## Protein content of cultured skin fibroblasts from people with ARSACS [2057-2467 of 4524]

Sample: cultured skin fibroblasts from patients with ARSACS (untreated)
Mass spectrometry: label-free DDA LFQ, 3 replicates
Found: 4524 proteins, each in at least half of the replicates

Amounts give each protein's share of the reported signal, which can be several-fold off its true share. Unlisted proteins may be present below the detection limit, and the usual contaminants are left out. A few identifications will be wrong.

rank	gene	name	amount (ppm)	found_in
2057	PDGFRB	Platelet-derived growth factor receptor beta	58	3/3
2058	DNASE2	Deoxyribonuclease-2-alpha	58	3/3
2059	RCC1	Regulator of chromosome condensation	58	3/3
2060	STEAP1	STEAP1 protein	58	3/3
2061	OCC1	Overexpressed in colon carcinoma 1 protein	58	3/3
2062	TBC1D5	TBC1 domain family member 5	58	3/3
2063	RRAGA/RRAGB	Ras-related GTP-binding protein A	58	3/3
2064	MPZL1	Myelin protein zero-like protein 1	58	3/3
2065	DNAJC10	DnaJ homolog subfamily C member 10	58	3/3
2066	SEPTIN10	Septin-10	58	3/3
2067	MYO6	Unconventional myosin-VI	58	3/3
2068	NUDCD3	NudC domain-containing protein 3	57	3/3
2069	PCDHGA6/PCDHGC3/PCDHGB5/…	Protocadherin gamma-A6	57	3/3
2070	NTNG1	Netrin-G1	57	3/3
2071	PLCD1	1-phosphatidylinositol 4,5-bisphosphate phosphodiesterase delta-1	57	3/3
2072	HCCS	Holocytochrome c-type synthase	57	3/3
2073	CSNK1A1/CSNK1A1L	Casein kinase I isoform alpha	57	3/3
2074	SLAIN2	SLAIN motif-containing protein 2	57	3/3
2075	COMMD2	COMM domain-containing protein 2	57	3/3
2076	PNN	Pinin	57	3/3
2077	HAGH	Hydroxyacylglutathione hydrolase, mitochondrial	57	3/3
2078	LSM6	U6 snRNA-associated Sm-like protein LSm6	57	3/3
2079	COX20	Cytochrome c oxidase assembly protein COX20, mitochondrial	57	3/3
2080	FOSL1	Fos-related antigen 1	57	3/3
2081	DPP9	Dipeptidyl peptidase 9	57	3/3
2082	COL3A1	Collagen alpha-1(III) chain	57	3/3
2083	NUP93	Nuclear pore complex protein Nup93	57	3/3
2084	TYMS	Thymidylate synthase	57	3/3
2085	SERPINE2	Glia-derived nexin	57	3/3
2086	NAPG	Gamma-soluble NSF attachment protein	57	3/3
2087	RUFY1	RUN and FYVE domain-containing protein 1	57	3/3
2088	PRPS2	Ribose-phosphate pyrophosphokinase 2	57	3/3
2089	BOP1	Ribosome biogenesis protein BOP1	56	3/3
2090	SEC16A	Protein transport protein Sec16A	56	3/3
2091	IRGQ	Immunity-related GTPase family Q protein	56	3/3
2092	KIFBP	KIF-binding protein	56	3/3
2093	USP9X	Ubiquitin carboxyl-terminal hydrolase 9X	56	3/3
2094	DRG1	Developmentally-regulated GTP-binding protein 1	56	3/3
2095	TXNDC9	Thioredoxin domain-containing protein 9	56	3/3
2096	SMTN	Smoothelin	56	3/3
2097	KYAT3	Kynurenine--oxoglutarate transaminase 3	56	3/3
2098	PHF3	PHD finger protein 3	56	3/3
2099	NDUFB8	NADH dehydrogenase [ubiquinone] 1 beta subcomplex subunit 8, mitochondrial	56	3/3
2100	PTPN2	Tyrosine-protein phosphatase non-receptor type 2	56	2/3
2101	GIT2	ARF GTPase-activating protein GIT2	56	3/3
2102	ZPR1	Zinc finger protein ZPR1	56	3/3
2103	PGAM5	Serine/threonine-protein phosphatase PGAM5, mitochondrial	56	3/3
2104	MIX23	Protein MIX23	56	3/3
2105	TOR1AIP2	Torsin-1A-interacting protein 2	56	3/3
2106	ARF5	ADP-ribosylation factor 5	56	3/3
2107	SRP19	Signal recognition particle 19 kDa protein	56	3/3
2108	CCM2	Cerebral cavernous malformations 2 protein	56	3/3
2109	SCYL1	N-terminal kinase-like protein	56	3/3
2110	TST	Thiosulfate sulfurtransferase	56	3/3
2111	CDK5RAP3	CDK5 regulatory subunit-associated protein 3	56	3/3
2112	LEMD2	LEM domain-containing protein 2	56	3/3
2113	YIF1A	Protein YIF1A	56	3/3
2114	UBLCP1	Ubiquitin-like domain-containing CTD phosphatase 1	56	3/3
2115	UNC45A	Protein unc-45 homolog A	56	3/3
2116	TRAP1	Heat shock protein 75 kDa, mitochondrial	55	3/3
2117	MMP3	Stromelysin-1	55	3/3
2118	ELMOD2	ELMO domain-containing protein 2	55	3/3
2119	IMPA1	Inositol monophosphatase 1	55	3/3
2120	SLC9A7	Sodium/hydrogen exchanger 7	55	3/3
2121	CCND1	G1/S-specific cyclin-D1	55	3/3
2122	HECTD1	E3 ubiquitin-protein ligase HECTD1	55	3/3
2123	MACROH2A2	Core histone macro-H2A.2	55	3/3
2124	UBA3	NEDD8-activating enzyme E1 catalytic subunit	55	3/3
2125	CUL3	Cullin-3	55	3/3
2126	SCEL	Sciellin	55	3/3
2127	PELO	Protein pelota homolog	55	3/3
2128	IDE	Insulin-degrading enzyme	55	3/3
2129	SF3B5	Splicing factor 3B subunit 5	55	3/3
2130	GTF2I	General transcription factor II-I	55	3/3
2131	TMED1	Transmembrane emp24 domain-containing protein 1	55	3/3
2132	GBP5	Guanylate-binding protein 5	55	3/3
2133	TSFM	Elongation factor Ts, mitochondrial	55	3/3
2134	FNTA	Protein farnesyltransferase/geranylgeranyltransferase type-1 subunit alpha	55	3/3
2135	GTF2F2	General transcription factor IIF subunit 2	55	3/3
2136	AUP1	Lipid droplet-regulating VLDL assembly factor AUP1	55	3/3
2137	IGBP1	Immunoglobulin-binding protein 1	55	3/3
2138	MAPKAPK2	MAP kinase-activated protein kinase 2	55	3/3
2139	RAB4A	Ras-related protein Rab-4A	55	3/3
2140	CNRIP1	CB1 cannabinoid receptor-interacting protein 1	55	3/3
2141	ARFGAP2	ADP-ribosylation factor GTPase-activating protein 2	55	3/3
2142	NDUFB4	NADH dehydrogenase [ubiquinone] 1 beta subcomplex subunit 4	55	3/3
2143	POFUT2	GDP-fucose protein O-fucosyltransferase 2	55	3/3
2144	LOXL2	Lysyl oxidase homolog 2	55	3/3
2145	SRXN1	Sulfiredoxin-1	55	3/3
2146	OVCA2	Esterase OVCA2	55	3/3
2147	BCAR3	Breast cancer anti-estrogen resistance protein 3	54	3/3
2148	WNK1	Serine/threonine-protein kinase WNK1	54	3/3
2149	RAB3GAP2	Rab3 GTPase-activating protein non-catalytic subunit	54	3/3
2150	RANBP2	E3 SUMO-protein ligase RanBP2	54	3/3
2151	OSBPL11	Oxysterol-binding protein-related protein 11	54	3/3
2152	NOL3	Nucleolar protein 3	54	3/3
2153	CUL4A	Cullin-4A	54	3/3
2154	ARHGEF1	Rho guanine nucleotide exchange factor 1	54	3/3
2155	TMED5	Transmembrane emp24 domain-containing protein 5	54	3/3
2156	LHPP	Phospholysine phosphohistidine inorganic pyrophosphate phosphatase	54	3/3
2157	WDR26	WD repeat-containing protein 26	54	3/3
2158	AKT1S1	Proline-rich AKT1 substrate 1	54	3/3
2159	COMMD8	COMM domain-containing protein 8	54	3/3
2160	RMDN3	Regulator of microtubule dynamics protein 3	54	3/3
2161	TCOF1	Treacle protein	54	3/3
2162	SLC7A1	High affinity cationic amino acid transporter 1	54	3/3
2163	MTCH1	Mitochondrial carrier homolog 1	54	3/3
2164	MSRB3	Methionine-R-sulfoxide reductase B3	54	3/3
2165	SLC30A1	Proton-coupled zinc antiporter SLC30A1	54	3/3
2166	CISD2	CDGSH iron-sulfur domain-containing protein 2	54	3/3
2167	EMC2	ER membrane protein complex subunit 2	54	3/3
2168	LACTB	Serine beta-lactamase-like protein LACTB, mitochondrial	54	3/3
2169	FKBP14	Peptidyl-prolyl cis-trans isomerase FKBP14	54	3/3
2170	AFDN	Afadin	54	3/3
2171	SERF2	Small EDRK-rich factor 2	53	3/3
2172	ATP6V0A1	V-type proton ATPase 116 kDa subunit a 1	53	3/3
2173	RIGI	Antiviral innate immune response receptor RIG-I	53	3/3
2174	SF3A2	Splicing factor 3A subunit 2	53	3/3
2175	MIA3	Transport and Golgi organization protein 1 homolog	53	3/3
2176	CHD4	Chromodomain-helicase-DNA-binding protein 4	53	3/3
2177	DNPEP	Aspartyl aminopeptidase	53	3/3
2178	CBX5	Chromobox protein homolog 5	53	3/3
2179	ASAP1	Arf-GAP with SH3 domain, ANK repeat and PH domain-containing protein 1	53	3/3
2180	EMC3	ER membrane protein complex subunit 3	53	3/3
2181	MPDU1	Mannose-P-dolichol utilization defect 1 protein	53	3/3
2182	TOR1A	Torsin-1A	53	3/3
2183	AIDA	Axin interactor, dorsalization-associated protein	53	3/3
2184	TIMP1	Metalloproteinase inhibitor 1	53	3/3
2185	AASDHPPT	L-aminoadipate-semialdehyde dehydrogenase-phosphopantetheinyl transferase	53	3/3
2186	SETD7	Histone-lysine N-methyltransferase SETD7	53	3/3
2187	GNL1	Guanine nucleotide-binding protein-like 1	53	3/3
2188	HMGA2	High mobility group protein HMGI-C	52	3/3
2189	ITGA6	Integrin alpha-6	52	3/3
2190	OSBPL3	Oxysterol-binding protein-related protein 3	52	3/3
2191	MAP7D1	MAP7 domain-containing protein 1	52	3/3
2192	PPP6R3	Serine/threonine-protein phosphatase 6 regulatory subunit 3	52	3/3
2193	BICD2	Protein bicaudal D homolog 2	52	3/3
2194	B4GALT1	Beta-1,4-galactosyltransferase 1	52	3/3
2195	WIPI1	WD repeat domain phosphoinositide-interacting protein 1	52	3/3
2196	LIPA	Lysosomal acid lipase/cholesteryl ester hydrolase	52	3/3
2197	EPB41L3	Band 4.1-like protein 3	52	3/3
2198	SLFN5	Schlafen family member 5	52	3/3
2199	CCDC6	Coiled-coil domain-containing protein 6	52	3/3
2200	PBDC1	Protein PBDC1	52	3/3
2201	EIF2B1	Translation initiation factor eIF2B subunit alpha	52	3/3
2202	NEK9	Serine/threonine-protein kinase Nek9	52	3/3
2203	ARFGEF1	Brefeldin A-inhibited guanine nucleotide-exchange protein 1	52	3/3
2204	COG7	Conserved oligomeric Golgi complex subunit 7	52	3/3
2205	PMVK	Phosphomevalonate kinase	52	3/3
2206	RAP1A	Ras-related protein Rap-1A	52	3/3
2207	UFL1	E3 UFM1-protein ligase 1	52	3/3
2208	DERA	Deoxyribose-phosphate aldolase	52	3/3
2209	PLPP1	Phospholipid phosphatase 1	52	3/3
2210	NMD3	60S ribosomal export protein NMD3	52	3/3
2211	P3H4	Endoplasmic reticulum protein SC65	52	3/3
2212	PWP2	Periodic tryptophan protein 2 homolog	52	3/3
2213	VPS45	Vacuolar protein sorting-associated protein 45	52	3/3
2214	TGOLN2	Trans-Golgi network integral membrane protein 2	52	3/3
2215	SGCE	Epsilon-sarcoglycan	52	3/3
2216	AKT1	RAC-alpha serine/threonine-protein kinase	52	3/3
2217	L3HYPDH	Trans-3-hydroxy-L-proline dehydratase	52	3/3
2218	MME	Neprilysin	52	3/3
2219	SAMD9	Sterile alpha motif domain-containing protein 9	52	3/3
2220	IFIT5	Interferon-induced protein with tetratricopeptide repeats 5	51	3/3
2221	EFL1	Elongation factor-like GTPase 1	51	3/3
2222	DIABLO	Diablo IAP-binding mitochondrial protein	51	3/3
2223	RRM2B	Ribonucleoside-diphosphate reductase subunit M2 B	51	3/3
2224	TMBIM6	Bax inhibitor 1	51	3/3
2225	PIEZO1	Piezo-type mechanosensitive ion channel component 1	51	3/3
2226	ATP2C1	Calcium-transporting ATPase type 2C member 1	51	3/3
2227	TRIO	Triple functional domain protein	51	3/3
2228	MON2	Protein MON2 homolog	51	3/3
2229	NCBP1	Nuclear cap-binding protein subunit 1	51	3/3
2230	PNPLA6	Patatin-like phospholipase domain-containing protein 6	51	3/3
2231	COA3	Cytochrome c oxidase assembly factor 3 homolog, mitochondrial	51	3/3
2232	RRP9	U3 small nucleolar RNA-interacting protein 2	51	3/3
2233	MRPL19	Large ribosomal subunit protein bL19m	51	3/3
2234	ZNF326	DBIRD complex subunit ZNF326	51	3/3
2235	NAGA	Alpha-N-acetylgalactosaminidase	51	3/3
2236	PDRG1	p53 and DNA damage-regulated protein 1	51	3/3
2237	CD2AP	CD2-associated protein	51	3/3
2238	PPIH	Peptidyl-prolyl cis-trans isomerase H	51	3/3
2239	SPART	Spartin	51	3/3
2240	MCM4	DNA replication licensing factor MCM4	51	3/3
2241	HMGCS1	Hydroxymethylglutaryl-CoA synthase, cytoplasmic	51	3/3
2242	PSPH	Phosphoserine phosphatase	50	3/3
2243	NDUFB9	NADH dehydrogenase [ubiquinone] 1 beta subcomplex subunit 9	50	3/3
2244	ACTBL2	Beta-actin-like protein 2	50	3/3
2245	BIN3	Bridging integrator 3	50	3/3
2246	RPA1	Replication protein A 70 kDa DNA-binding subunit	50	3/3
2247	CPOX	Oxygen-dependent coproporphyrinogen-III oxidase, mitochondrial	50	3/3
2248	TBC1D13	TBC1 domain family member 13	50	3/3
2249	PPCS	Phosphopantothenate--cysteine ligase	50	3/3
2250	SRA1	Steroid receptor RNA activator 1	50	3/3
2251	PAWR	PRKC apoptosis WT1 regulator protein	50	3/3
2252	VPS26B	Vacuolar protein sorting-associated protein 26B	50	3/3
2253	TNPO2	Transportin-2	50	3/3
2254	SGCB	Beta-sarcoglycan	50	3/3
2255	UBXN6	UBX domain-containing protein 6	50	3/3
2256	SCRN2	Secernin-2	50	3/3
2257	GPC1	Glypican-1	50	3/3
2258	ZRANB2	Zinc finger Ran-binding domain-containing protein 2	50	3/3
2259	ADGRE5	Adhesion G protein-coupled receptor E5	50	3/3
2260	DDX46	Probable ATP-dependent RNA helicase DDX46	50	3/3
2261	DPM3	Dolichol-phosphate mannosyltransferase subunit 3	50	3/3
2262	CPSF7	Cleavage and polyadenylation specificity factor subunit 7	50	3/3
2263	CUL1	Cullin-1	50	3/3
2264	PPP2R5D	Serine/threonine-protein phosphatase 2A 56 kDa regulatory subunit delta isoform	50	3/3
2265	EIF2B4	Translation initiation factor eIF2B subunit delta	50	3/3
2266	JUN	Transcription factor Jun	50	3/3
2267	SKIC3	Superkiller complex protein 3	50	3/3
2268	DAG1	Dystroglycan 1	50	3/3
2269	GRWD1	Glutamate-rich WD repeat-containing protein 1	50	3/3
2270	STXBP3	Syntaxin-binding protein 3	50	3/3
2271	FCHO2	F-BAR domain only protein 2	50	3/3
2272	PFAS	Phosphoribosylformylglycinamidine synthase	50	3/3
2273	ATP6V1D	V-type proton ATPase subunit D	50	3/3
2274	MCM5	DNA replication licensing factor MCM5	49	3/3
2275	PTPN14	Tyrosine-protein phosphatase non-receptor type 14	49	3/3
2276	APOL2	Apolipoprotein L2	49	3/3
2277	ITPR3	Inositol 1,4,5-trisphosphate-gated calcium channel ITPR3	49	3/3
2278	ACADM	Medium-chain specific acyl-CoA dehydrogenase, mitochondrial	49	3/3
2279	RBM38/RBM24	RNA-binding protein 38	49	3/3
2280	TM9SF1	Transmembrane 9 superfamily member 1	49	3/3
2281	EXOC1	Exocyst complex component 1	49	3/3
2282	GNG5	Guanine nucleotide-binding protein G(I)/G(S)/G(O) subunit gamma-5	49	3/3
2283	PMPCA	Mitochondrial-processing peptidase subunit alpha	49	3/3
2284	CELF1	CUGBP Elav-like family member 1	49	3/3
2285	TLN2	Talin-2	49	3/3
2286	NDUFA2	NADH dehydrogenase [ubiquinone] 1 alpha subcomplex subunit 2	49	3/3
2287	SACM1L	Phosphatidylinositol-3-phosphatase SAC1	49	3/3
2288	MYO9B	Unconventional myosin-IXb	49	3/3
2289	POLDIP2	Polymerase delta-interacting protein 2	49	3/3
2290	SMC1A	Structural maintenance of chromosomes protein 1A	49	3/3
2291	TIMM8A	Mitochondrial import inner membrane translocase subunit Tim8 A	49	3/3
2292	ARMC9	LisH domain-containing protein ARMC9	49	3/3
2293	NFU1	NFU1 iron-sulfur cluster scaffold homolog, mitochondrial	49	3/3
2294	LSM2	U6 snRNA-associated Sm-like protein LSm2	49	3/3
2295	EPG5	Ectopic P granules protein 5 homolog	49	3/3
2296	RIPK1	Receptor-interacting serine/threonine-protein kinase 1	49	3/3
2297	TRIP13	Pachytene checkpoint protein 2 homolog	49	3/3
2298	MMP2	72 kDa type IV collagenase	49	3/3
2299	TMTC3	Protein O-mannosyl-transferase TMTC3	49	3/3
2300	AAK1	AP2-associated protein kinase 1	49	3/3
2301	STX2	Syntaxin-2	49	3/3
2302	ARL8A	ADP-ribosylation factor-like protein 8A	49	3/3
2303	ARHGAP18	Rho GTPase-activating protein 18	48	3/3
2304	PCK2	Phosphoenolpyruvate carboxykinase [GTP], mitochondrial	48	3/3
2305	RTCA	RNA 3'-terminal phosphate cyclase	48	3/3
2306	FAH	Fumarylacetoacetase	48	3/3
2307	SNX17	Sorting nexin-17	48	3/3
2308	DDX18	ATP-dependent RNA helicase DDX18	48	3/3
2309	ZFR	Zinc finger RNA-binding protein	48	3/3
2310	CDC42BPB	Serine/threonine-protein kinase MRCK beta	48	3/3
2311	TAP2	Antigen peptide transporter 2	48	3/3
2312	CASK	Peripheral plasma membrane protein CASK	48	3/3
2313	GALNS	N-acetylgalactosamine-6-sulfatase	48	3/3
2314	ARHGEF7	Rho guanine nucleotide exchange factor 7	48	3/3
2315	AP1S1	AP-1 complex subunit sigma-1A	48	3/3
2316	BRIX1	Ribosome biogenesis protein BRX1 homolog	48	3/3
2317	OGFR	Opioid growth factor receptor	48	3/3
2318	TP53BP1	TP53-binding protein 1	48	3/3
2319	SMARCA5	SWI/SNF-related matrix-associated actin-dependent regulator of chromatin subfamily A member 5	48	3/3
2320	TUBA4A	Tubulin alpha-4A chain	48	3/3
2321	GSTZ1	Maleylacetoacetate isomerase	48	3/3
2322	LIN7C/LIN7A	Protein lin-7 homolog C	48	3/3
2323	SUPT5H	Transcription elongation factor SPT5	48	3/3
2324	FAM98B	Protein FAM98B	48	3/3
2325	PTP4A2/PTP4A1	Protein tyrosine phosphatase type IVA 2	48	3/3
2326	U2SURP	U2 snRNP-associated SURP motif-containing protein	48	3/3
2327	SNAP29	Synaptosomal-associated protein 29	48	3/3
2328	NUP133	Nuclear pore complex protein Nup133	48	3/3
2329	ZNF185	Zinc finger protein 185	48	3/3
2330	MMGT1	ER membrane protein complex subunit 5	48	3/3
2331	EIF2B5	Translation initiation factor eIF2B subunit epsilon	47	3/3
2332	TNC	Tenascin	47	3/3
2333	PTGIS	Prostacyclin synthase	47	3/3
2334	CNPY4	Protein canopy homolog 4	47	3/3
2335	DIS3	Exosome complex exonuclease RRP44	47	3/3
2336	MRPL4	Large ribosomal subunit protein uL4m	47	3/3
2337	NUDT1	Oxidized purine nucleoside triphosphate hydrolase	47	3/3
2338	PIP4K2A	Phosphatidylinositol 5-phosphate 4-kinase type-2 alpha	47	3/3
2339	ATE1	Arginyl-tRNA--protein transferase 1	47	3/3
2340	IFIT2	Interferon-induced protein with tetratricopeptide repeats 2	47	3/3
2341	TOMM20	Mitochondrial import receptor subunit TOM20 homolog	47	3/3
2342	CDK4	Cyclin-dependent kinase 4	47	3/3
2343	SART3	Spliceosome associated factor 3, U4/U6 recycling protein	47	3/3
2344	GFM1	Elongation factor G, mitochondrial	47	3/3
2345	RAE1	mRNA export factor RAE1	47	3/3
2346	SLC25A12	Electrogenic aspartate/glutamate antiporter SLC25A12, mitochondrial	47	3/3
2347	TYMP	Thymidine phosphorylase	47	3/3
2348	TRA2A	Transformer-2 protein homolog alpha	47	3/3
2349	SART1	U4/U6.U5 tri-snRNP-associated protein 1	47	3/3
2350	VPS25	Vacuolar protein-sorting-associated protein 25	47	3/3
2351	NCSTN	Nicastrin	47	3/3
2352	SELENBP1	Methanethiol oxidase	47	3/3
2353	UBE2D1/UBE2D4	Ubiquitin-conjugating enzyme E2 D1	47	3/3
2354	SLC35F6	Solute carrier family 35 member F6	47	3/3
2355	SNX5	Sorting nexin-5	47	3/3
2356	PCBD1	Pterin-4-alpha-carbinolamine dehydratase	47	3/3
2357	PRPF6	Pre-mRNA-processing factor 6	47	3/3
2358	C6orf120	UPF0669 protein C6orf120	47	2/3
2359	MT-CO3	Cytochrome c oxidase subunit 3	47	2/3
2360	HS1BP3	HCLS1-binding protein 3	47	3/3
2361	KIF4A	Chromosome-associated kinesin KIF4A	47	3/3
2362	CDIPT	CDP-diacylglycerol--inositol 3-phosphatidyltransferase	47	3/3
2363	STX4	Syntaxin-4	47	3/3
2364	MAVS	Mitochondrial antiviral-signaling protein	47	3/3
2365	EML4	Echinoderm microtubule-associated protein-like 4	47	3/3
2366	PPP1R8	Nuclear inhibitor of protein phosphatase 1	46	3/3
2367	BAIAP2	BAR/IMD domain-containing adapter protein 2	46	3/3
2368	SHC1	SHC-transforming protein 1	46	3/3
2369	GAPVD1	GTPase-activating protein and VPS9 domain-containing protein 1	46	3/3
2370	ACBD5	Acyl-CoA-binding domain-containing protein 5	46	3/3
2371	LCLAT1	Lysocardiolipin acyltransferase 1	46	3/3
2372	TCF25	Ribosome quality control complex subunit TCF25	46	3/3
2373	PPP4R1	Serine/threonine-protein phosphatase 4 regulatory subunit 1	46	3/3
2374	BIN1	Myc box-dependent-interacting protein 1	46	3/3
2375	CNOT1	CCR4-NOT transcription complex subunit 1	46	3/3
2376	MYD88	Myeloid differentiation primary response protein MyD88	46	3/3
2377	PRPF4	U4/U6 small nuclear ribonucleoprotein Prp4	46	3/3
2378	FARP1	FERM, ARHGEF and pleckstrin domain-containing protein 1	46	3/3
2379	SPTLC2	Serine palmitoyltransferase 2	46	3/3
2380	APPL1	DCC-interacting protein 13-alpha	46	3/3
2381	CAPS	Calcyphosin	46	3/3
2382	NAT10	RNA cytidine acetyltransferase	46	3/3
2383	LSM14A	Protein LSM14 homolog A	46	3/3
2384	ME2	NAD-dependent malic enzyme, mitochondrial	46	3/3
2385	CSTF1	Cleavage stimulation factor subunit 1	46	3/3
2386	SETD3	Actin-histidine N-methyltransferase	46	3/3
2387	EIF1AD	Probable RNA-binding protein EIF1AD	46	3/3
2388	LMF1	Lipase maturation factor 1	46	3/3
2389	NUP54	Nucleoporin p54	46	3/3
2390	TMX4	Thioredoxin-related transmembrane protein 4	46	3/3
2391	WNT5B	Protein Wnt-5b	46	3/3
2392	MYO5A	Unconventional myosin-Va	46	3/3
2393	MRE11	Double-strand break repair protein MRE11	46	3/3
2394	CMBL	Carboxymethylenebutenolidase homolog	46	3/3
2395	ATP6AP1	V-type proton ATPase subunit S1	46	3/3
2396	EXOC4	Exocyst complex component 4	46	3/3
2397	ECM1	Extracellular matrix protein 1	45	3/3
2398	ADAM10	Disintegrin and metalloproteinase domain-containing protein 10	45	3/3
2399	ORMDL2	ORM1-like protein 2	45	3/3
2400	NCOA5	Nuclear receptor coactivator 5	45	3/3
2401	ABR	Active breakpoint cluster region-related protein	45	3/3
2402	CERCAM	Inactive glycosyltransferase 25 family member 3	45	3/3
2403	UAP1L1	UDP-N-acetylhexosamine pyrophosphorylase-like protein 1	45	3/3
2404	ASCC3	Activating signal cointegrator 1 complex subunit 3	45	3/3
2405	UBE3C	Ubiquitin-protein ligase E3C	45	3/3
2406	LUC7L3	Luc7-like protein 3	45	3/3
2407	CHMP1B	Charged multivesicular body protein 1b	45	3/3
2408	SGTB	Small glutamine-rich tetratricopeptide repeat-containing protein beta	45	3/3
2409	OGT	UDP-N-acetylglucosamine--peptide N-acetylglucosaminyltransferase 110 kDa subunit	45	3/3
2410	RP2	Protein XRP2	45	3/3
2411	NIT1	Deaminated glutathione amidase	45	3/3
2412	NCK1	SH2/SH3 adapter protein NCK1	45	3/3
2413	PXDN	Peroxidasin homolog	45	3/3
2414	RBBP9	Serine hydrolase RBBP9	45	3/3
2415	UCHL5	Ubiquitin carboxyl-terminal hydrolase isozyme L5	45	3/3
2416	PIN4	Peptidyl-prolyl cis-trans isomerase NIMA-interacting 4	45	3/3
2417	NHP2	H/ACA ribonucleoprotein complex subunit 2	45	3/3
2418	BROX	BRO1 domain-containing protein BROX	45	3/3
2419	TDRD7	Tudor domain-containing protein 7	45	3/3
2420	RAPH1	Ras-associated and pleckstrin homology domains-containing protein 1	45	3/3
2421	HOMER3	Homer protein homolog 3	45	3/3
2422	CHTOP	Chromatin target of PRMT1 protein	45	3/3
2423	MCM2	DNA replication licensing factor MCM2	45	3/3
2424	RAB3GAP1	Rab3 GTPase-activating protein catalytic subunit	45	3/3
2425	PLCB3	1-phosphatidylinositol 4,5-bisphosphate phosphodiesterase beta-3	44	3/3
2426	CRYZL1	Quinone oxidoreductase-like protein 1	44	3/3
2427	PLPBP	Pyridoxal phosphate homeostasis protein	44	3/3
2428	B4GALT5	Beta-1,4-galactosyltransferase 5	44	3/3
2429	TAPBP	Tapasin	44	3/3
2430	NDUFV1	NADH dehydrogenase [ubiquinone] flavoprotein 1, mitochondrial	44	3/3
2431	DRG2	Developmentally-regulated GTP-binding protein 2	44	3/3
2432	PQBP1	Polyglutamine-binding protein 1	44	3/3
2433	NAXE	NAD(P)H-hydrate epimerase	44	3/3
2434	DTX3L	E3 ubiquitin-protein ligase DTX3L	44	3/3
2435	POLR2E	DNA-directed RNA polymerases I, II, and III subunit RPABC1	44	3/3
2436	REEP3	Receptor expression-enhancing protein 3	44	3/3
2437	TBC1D15	TBC1 domain family member 15	44	3/3
2438	PLD3	5'-3' exonuclease PLD3	44	3/3
2439	GCLC	Glutamate--cysteine ligase catalytic subunit	44	3/3
2440	NUP205	Nuclear pore complex protein Nup205	44	3/3
2441	PGP	Glycerol-3-phosphate phosphatase	44	3/3
2442	ACAP2	Arf-GAP with coiled-coil, ANK repeat and PH domain-containing protein 2	44	3/3
2443	SUMO1	Small ubiquitin-related modifier 1	44	3/3
2444	TES	Testin	44	3/3
2445	MINPP1	Multiple inositol polyphosphate phosphatase 1	44	3/3
2446	RRS1	Ribosome biogenesis regulatory protein homolog	44	3/3
2447	SLC39A14	Metal cation symporter ZIP14	44	3/3
2448	MAD2L1	Mitotic spindle assembly checkpoint protein MAD2A	44	3/3
2449	WDR44	WD repeat-containing protein 44	44	3/3
2450	EXOC5	Exocyst complex component 5	44	3/3
2451	GSK3A	Glycogen synthase kinase-3 alpha	43	3/3
2452	ITPRIP	Inositol 1,4,5-trisphosphate receptor-interacting protein	43	3/3
2453	C19orf25	UPF0449 protein C19orf25	43	3/3
2454	BLMH	Bleomycin hydrolase	43	3/3
2455	TRIP11	Thyroid receptor-interacting protein 11	43	3/3
2456	VPS35L	VPS35 endosomal protein-sorting factor-like	43	3/3
2457	HTATSF1	17S U2 SnRNP complex component HTATSF1	43	3/3
2458	CRELD2	Protein disulfide isomerase CRELD2	43	2/3
2459	RCC2	Protein RCC2	43	3/3
2460	TOM1L2	TOM1-like protein 2	43	3/3
2461	MMS19	MMS19 nucleotide excision repair protein homolog	43	3/3
2462	TBRG4	FAST kinase domain-containing protein 4	43	3/3
2463	ADISSP	Adipose-secreted signaling protein	43	3/3
2464	FRMD6	FERM domain-containing protein 6	43	3/3
2465	SRGAP2	SLIT-ROBO Rho GTPase-activating protein 2	43	3/3
2466	SMC4	Structural maintenance of chromosomes protein 4	43	3/3
2467	DNMBP	Dynamin-binding protein	43	3/3